## Hex2Cer 18:1;O2/25:0

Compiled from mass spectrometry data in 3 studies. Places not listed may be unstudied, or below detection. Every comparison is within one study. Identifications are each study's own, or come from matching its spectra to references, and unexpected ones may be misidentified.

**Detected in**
- superior frontal white matter (Homo sapiens): 1 study
- superior parietal grey matter (Homo sapiens): 1 study
- superior parietal white matter (Homo sapiens): 1 study
- hippocampus (Homo sapiens): 1 study
- MIA PaCa-2 cells (Homo sapiens): 1 study